# Organic acids and other anions in serum of sham-operated mice (negative-ion LC-MS)

Sham-operated mice, which received the same surgery, fluids and imipenem/cilastatin as septic animals but without cecal ligation and puncture, were gavaged with drinking water at 6 and 18 hours. Serum collected at 24 hours was profiled by untargeted reversed-phase LC-MS in negative ion mode, which favours acids, sugars and nucleotides.

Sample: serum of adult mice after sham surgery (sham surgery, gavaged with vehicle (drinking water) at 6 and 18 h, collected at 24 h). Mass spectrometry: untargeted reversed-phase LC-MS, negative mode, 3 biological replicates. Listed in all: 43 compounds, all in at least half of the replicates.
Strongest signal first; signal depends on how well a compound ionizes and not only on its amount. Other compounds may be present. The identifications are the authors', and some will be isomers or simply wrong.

Rank	Compound
1	Lactic acid
2	Arginine
3	Hexose
4	Succinic acid
5	4-Phenolsulfonic acid
6	Uric acid
7	Uridine
8	Indoxyl sulfate
9	Glutamine
10	Galactonic acid
11	Isocitric acid
12	Pyruvic acid
13	Xanthine
14	Thymidine
15	Ascorbic acid 2-sulfate
16	Malic acid
17	Cholic acid
18	3-Methyl-2-oxovaleric acid or 4-Methyl-2-oxovaleric acid
19	Xylose
20	Citric acid
21	Hexanoylglycine
22	Phenylalanine
23	Glutathione
24	Taurocholic acid
25	Glucuronic acid
26	Glutathione disulfide
27	cis-Aconitic acid
28	Methyl acetoacetate
29	Tauromuricholic acid
30	2-Hydroxyisocaproic acid
31	Ornithine
32	Glutaric acid
33	2-Oxoglutaric acid
34	Deoxyuridine
35	beta-Muricholic acid
36	Uracil
37	Glycolic acid
38	Threonic acid
39	N-Glycolylneuraminic acid
40	Fumaric acid
41	2-(Hydroxymethyl)butanoic acid
42	UMP
43	Itaconic acid

Lactic acid dominates, followed by arginine, hexose (isomers not resolved) and succinic acid. Gut-microbial co-metabolites such as indoxyl sulfate and a phenol sulfate are prominent, as are tricarboxylic acid cycle intermediates and bile acids.